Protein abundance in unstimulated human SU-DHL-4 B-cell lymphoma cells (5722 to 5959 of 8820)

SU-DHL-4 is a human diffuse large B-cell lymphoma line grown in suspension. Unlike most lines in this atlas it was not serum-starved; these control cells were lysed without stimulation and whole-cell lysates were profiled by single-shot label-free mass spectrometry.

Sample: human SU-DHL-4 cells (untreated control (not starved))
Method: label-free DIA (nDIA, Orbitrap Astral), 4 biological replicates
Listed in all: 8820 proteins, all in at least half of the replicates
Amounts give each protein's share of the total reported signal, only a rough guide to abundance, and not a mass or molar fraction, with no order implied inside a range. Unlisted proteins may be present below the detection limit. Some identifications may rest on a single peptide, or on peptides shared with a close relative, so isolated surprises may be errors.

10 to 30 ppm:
ATP-binding cassette sub-family C member 5 (ABCC5)
Allograft inflammatory factor 1 (AIF1)
Adenylate kinase 4, mitochondrial (AK4)
DNA oxidative demethylase ALKBH2 (ALKBH2)
Anaphase-promoting complex subunit 16 (ANAPC16)
ADP-ribosylation factor-related protein 1 (ARFRP1)
Rho GTPase-activating protein 12 (ARHGAP12)
AT-rich interactive domain-containing protein 5B (ARID5B)
Polyamine-transporting ATPase 13A3 (ATP13A3)
Bcl-2-like protein 11 (BCL2L11)
Biogenesis of lysosome-related organelles complex 1 subunit 4 (BLOC1S4)
Biogenesis of lysosome-related organelles complex 1 subunit 6 (BLOC1S6)
Glycoprotein-N-acetylgalactosamine 3-beta-galactosyltransferase 1 (C1GALT1)
Calcium-binding and coiled-coil domain-containing protein 1 (CALCOCO1)
Cyclin-D1-binding protein 1 (CCNDBP1)
Centriolar coiled-coil protein of 110 kDa (CCP110)
T-cell surface glycoprotein CD1c (CD1C)
Histone H3-like centromeric protein A (CENPA)
Centromere protein M (CENPM)
Centrosome-associated protein 350 (CEP350)
Coiled-coil-helix-coiled-coil-helix domain-containing protein 5 (CHCHD5)
Cip1-interacting zinc finger protein (CIZ1)
Cyclin-dependent kinases regulatory subunit 2 (CKS2)
Protein CLEC16A (CLEC16A)
CCR4-NOT transcription complex subunit 8 (CNOT8)
Collagen alpha-1(VI) chain (COL6A1)
NADPH-dependent 3-demethoxyubiquinone 3-hydroxylase, mitochondrial (COQ7)
Cytochrome c oxidase subunit 8A, mitochondrial (COX8A)
Casein kinase I isoform gamma-2 (CSNK1G2)
Death-associated protein-like 1 (DAPL1)
Triacylglycerol hydrolase DDHD2 (DDHD2)
DENN domain-containing protein 3 (DENND3)
Diacylglycerol O-acyltransferase 1 (DGAT1)
DIS3-like exonuclease 1 (DIS3L)
E3 ubiquitin-protein ligase DTX3L (DTX3L)
RNA/RNP complex-1-interacting phosphatase (DUSP11)
ER degradation-enhancing alpha-mannosidase-like protein 1 (EDEM1)
Eukaryotic translation initiation factor 2-alpha kinase 3 (EIF2AK3)
Band 4.1-like protein 5 (EPB41L5)
N-acetyltransferase ESCO2 (ESCO2)
Protein FAM133A (FAM133A)
Low affinity immunoglobulin gamma Fc region receptor II-c (FCGR2C)
FYVE, RhoGEF and PH domain-containing protein 6 (FGD6)
Forkhead box protein J3 (FOXJ3)
Forkhead box protein P4 (FOXP4)
FYVE and coiled-coil domain-containing protein 1 (FYCO1)
Dihydroxyacetone phosphate acyltransferase (GNPAT)
G patch domain-containing protein 1 (GPATCH1)
G patch domain-containing protein 3 (GPATCH3)
Probable G-protein coupled receptor 179 (GPR179)
General transcription factor IIH subunit 1 (GTF2H1)
Inositol monophosphatase 2 (IMPA2)
Inhibitor of growth protein 3 (ING3)
Insulin receptor (INSR)
IQ calmodulin-binding motif-containing protein 1 (IQCB1)
KICSTOR complex protein ITFG2 (ITFG2)
KN motif and ankyrin repeat domain-containing protein 1 (KANK1)
Katanin p80 WD40 repeat-containing subunit B1 (KATNB1)
Kelch repeat and BTB domain-containing protein 4 (KBTBD4)
Lysine-specific demethylase 5B (KDM5B)
Dyslexia-associated protein KIAA0319-like protein (KIAA0319L)
Kinesin-like protein KIF16B (KIF16B)
Krueppel-like factor 12 (KLF12)
Keratin, type II cytoskeletal 3 (KRT3)
Acyl-CoA:lysophosphatidylglycerol acyltransferase 1 (LPGAT1)
Phosphatidate phosphatase LPIN1 (LPIN1)
Mitotic spindle assembly checkpoint protein MAD2B (MAD2L2)
Melanoma-associated antigen D1 (MAGED1)
Epididymis-specific alpha-mannosidase (MAN2B2)
N6-Methyl-AMP deaminase (MAPDA)
Microtubule-associated protein RP/EB family member 3 (MAPRE3)
MBT domain-containing protein 1 (MBTD1)
Induced myeloid leukemia cell differentiation protein Mcl-1 (MCL1)
Multiple C2 and transmembrane domain-containing protein 2 (MCTP2)
Mediator of RNA polymerase II transcription subunit 13 (MED13)
Mediator of RNA polymerase II transcription subunit 8 (MED8)
Molybdate-anion transporter (MFSD5)
MIT domain-containing protein 1 (MITD1)
Muskelin (MKLN1)
Helicase MOV-10 (MOV10)
E3 ubiquitin-protein ligase MSL2 (MSL2)
MSL complex subunit 3 (MSL3)
Methionine-R-sulfoxide reductase B2, mitochondrial (MSRB2)
Translation initiation factor IF-3, mitochondrial (MTIF3)
N-alpha-acetyltransferase 30 (NAA30)
SOSS complex subunit B1 (NABP2)
Nucleolus and neural progenitor protein (NEPRO)
Protein NipSnap homolog 3B (NIPSNAP3B)
Protein NPAT (NPAT)
GATOR1 complex protein NPRL3 (NPRL3)
Nucleoredoxin (NXN)
Protein odr-4 homolog (ODR4)
Centriole and centriolar satellite protein OFD1 (OFD1)
Paired box protein Pax-2 (PAX2)
PDZ domain-containing protein 8 (PDZD8)
Phosphatidylinositol 4-kinase type 2-beta (PI4K2B)
Phosphatidylinositol 4,5-bisphosphate 3-kinase catalytic subunit beta isoform (PIK3CB)
Membrane-associated phosphatidylinositol transfer protein 1 (PITPNM1)
Perilipin-2 (PLIN2)
Phospholipid scramblase 3 (PLSCR3)
Plexin-A1 (PLXNA1)
Probable thioesterase PNKD (PNKD)
Patatin-like phospholipase domain-containing protein 4 (PNPLA4)
Proline-rich protein 14 (PRR14)
Rab-3A-interacting protein (RAB3IP)
Ras-related protein Rab-43 (RAB43)
GEL complex subunit OPTI (RAB5IF)
Ran-binding protein 6 (RANBP6)
Ras GTPase-activating protein 4 (RASA4)
RanBP-type and C3HC4-type zinc finger-containing protein 1 (RBCK1)
Zinc finger protein Rlf (RLF)
E3 ubiquitin-protein ligase RNF113A (RNF113A)
E3 ubiquitin-protein ligase RNF138 (RNF138)
Ribonuclease P protein subunit p25-like protein (RPP25L)
Runt-related transcription factor 2 (RUNX2)
Runt-related transcription factor 3 (RUNX3)
NAD-dependent protein deacetylase sirtuin-3, mitochondrial (SIRT3)
NAD-dependent protein deacylase sirtuin-6 (SIRT6)
Sodium-dependent phosphate transporter 2 (SLC20A2)
Zinc transporter ZIP6 (SLC39A6)
Sorting nexin-25 (SNX25)
Sorting nexin-32 (SNX32)
Transcription factor Sp1 (SP1)
Serine/threonine-protein kinase 17A (STK17A)
TAF5-like RNA polymerase II p300/CBP-associated factor-associated factor 65 kDa subunit 5L (TAF5L)
TAF6-like RNA polymerase II p300/CBP-associated factor-associated factor 65 kDa subunit 6L (TAF6L)
TBC1 domain family member 22B (TBC1D22B)
Tectonin beta-propeller repeat-containing protein 1 (TECPR1)
Transmembrane 7 superfamily member 3 (TM7SF3)
Transmembrane channel-like protein 8 (TMC8)
Transmembrane protein 178B (TMEM178B)
Mechanosensitive cation channel TMEM63A (TMEM63A)
Tumor necrosis factor alpha-induced protein 8-like protein 2 (TNFAIP8L2)
TOM1-like protein 2 (TOM1L2)
Torsin-2A (TOR2A)
Two pore channel protein 1 (TPCN1)
Tumor protein p63-regulated gene 1-like protein (TPRG1L)
Protein-tyrosine sulfotransferase 2 (TPST2)
Tripartite motif-containing protein 72 (TRIM72)
Peripheral-type benzodiazepine receptor-associated protein 1 (TSPOAP1)
Tetratricopeptide repeat protein 33 (TTC33)
Ubiquitin-associated and SH3 domain-containing protein B (UBASH3B)
Vesicle-associated membrane protein 4 (VAMP4)
Vacuolar protein sorting-associated protein 37C (VPS37C)
GATOR2 complex protein WDR59 (WDR59)
Probable ribonuclease ZC3H12C (ZC3H12C)
Palmitoyltransferase ZDHHC17 (ZDHHC17)
Palmitoyltransferase ZDHHC20 (ZDHHC20)
Palmitoyltransferase ZDHHC3 (ZDHHC3)
Zinc finger FYVE domain-containing protein 1 (ZFYVE1)
Zinc finger protein 267 (ZNF267)

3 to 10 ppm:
ATP-binding cassette sub-family C member 11 (ABCC11)
Peroxisomal acyl-coenzyme A oxidase 3 (ACOX3)
Alpha-ketoglutarate-dependent dioxygenase alkB homolog 7, mitochondrial (ALKBH7)
Breast cancer anti-estrogen resistance protein 3 (BCAR3)
B-cell CLL/lymphoma 7 protein family member C (BCL7C)
Bombesin receptor-activated protein C6orf89 (C6orf89)
Voltage-dependent L-type calcium channel subunit beta-2 (CACNB2)
CDK2-associated and cullin domain-containing protein 1 (CACUL1)
Caspase recruitment domain-containing protein 19 (CARD19)
Coiled-coil domain-containing protein 117 (CCDC117)
Centrosomal protein of 85 kDa (CEP85)
Cysteine-rich PDZ-binding protein (CRIPT)
Cysteine-rich and transmembrane domain-containing protein 1 (CYSTM1)
DENN domain-containing protein 10 (DENND10)
Probable ATP-dependent RNA helicase DHX40 (DHX40)
DNA damage-regulated autophagy modulator protein 2 (DRAM2)
Ribonuclease 3 (DROSHA)
Ephrin-B1 (EFNB1)
GRB10-interacting GYF protein 1 (GIGYF1)
Glycosyltransferase 8 domain-containing protein 1 (GLT8D1)
GDH/6PGL endoplasmic bifunctional protein (H6PD)
Heparan-alpha-glucosaminide N-acetyltransferase (HGSNAT)
Hyccin (HYCC1)
Interferon-related developmental regulator 1 (IFRD1)
Interferon regulatory factor 5 (IRF5)
Tyrosine-protein kinase JAK2 (JAK2)
Histone acetyltransferase KAT6A (KAT6A)
Kinesin-like protein KIF1A (KIF1A)
Histone-lysine N-methyltransferase 2C (KMT2C)
Lipid droplet assembly factor 1 (LDAF1)
Leukocyte receptor cluster member 9 (LENG9)
Lipase member K (LIPK)
Lysophospholipid acyltransferase LPCAT4 (LPCAT4)
Leucine-rich repeat-containing protein 42 (LRRC42)
LYR motif-containing protein 2 (LYRM2)
Mediator of RNA polymerase II transcription subunit 11 (MED11)
Mediator of RNA polymerase II transcription subunit 28 (MED28)
Lysosomal dipeptide transporter MFSD1 (MFSD1)
Large ribosomal subunit protein bL35m (MRPL35)
Mitochondrial transcription rescue factor 1 (MTRES1)
Nuclear receptor coactivator 2 (NCOA2)
Protein Niban 2 (NIBAN2)
Protein mono-ADP-ribosyltransferase PARP12 (PARP12)
Paired box protein Pax-5 (PAX5)
Programmed cell death protein 7 (PDCD7)
14 kDa phosphohistidine phosphatase (PHPT1)
Progesterone-induced-blocking factor 1 (PIBF1)
Protein phosphatase PTC7 homolog (PPTC7)
Pre-mRNA-splicing factor 18 (PRPF18)
Receptor-type tyrosine-protein phosphatase F (PTPRF)
Pyridine nucleotide-disulfide oxidoreductase domain-containing protein 1 (PYROXD1)
Cell cycle checkpoint control protein RAD9A (RAD9A)
Regulator of microtubule dynamics protein 2 (RMDN2)
E3 ubiquitin-protein ligase RNF14 (RNF14)
Rotatin (RTTN)
RUN and FYVE domain-containing protein 2 (RUFY2)
Semaphorin-4B (SEMA4B)
Shiftless antiviral inhibitor of ribosomal frameshifting protein (SHFL)
SID1 transmembrane family member 2 (SIDT2)
Monocarboxylate transporter 2 (SLC16A7)
Mitochondrial adenyl nucleotide antiporter SLC25A25 (SLC25A25)
Solute carrier family 2, facilitated glucose transporter member 6 (SLC2A6)
Zinc transporter 6 (SLC30A6)
Glucose-6-phosphate exchanger SLC37A4 (SLC37A4)
Synaptosomal-associated protein 47 (SNAP47)
Sorting nexin-10 (SNX10)
Protein phosphatase Slingshot homolog 2 (SSH2)
Stromal interaction molecule 2 (STIM2)
Syntaxin-17 (STX17)
Transcription initiation factor TFIID subunit 1 (TAF1)
Terminal nucleotidyltransferase 4B (TENT4B)
Transcription factor E3 (TFE3)
Protein kish-B (TMEM167B)
Trimethyllysine dioxygenase, mitochondrial (TMLHE)
Transmembrane protein with metallophosphoesterase domain (TMPPE)
TP53-regulated inhibitor of apoptosis 1 (TRIAP1)
Thyroid receptor-interacting protein 6 (TRIP6)
tRNA:m(4)X modification enzyme TRM13 homolog (TRMT13)
Pseudouridylate synthase TRUB2, mitochondrial (TRUB2)
Tetratricopeptide repeat protein 39C (TTC39C)
Uridine-cytidine kinase 1 (UCK1)
Regulator of nonsense transcripts 3A (UPF3A)
Up-regulator of cell proliferation (URGCP)
Ubiquitin carboxyl-terminal hydrolase 22 (USP22)
Zinc finger and BTB domain-containing protein 40 (ZBTB40)
Zinc finger E-box-binding homeobox 1 (ZEB1)
Zinc finger protein 813 (ZNF813)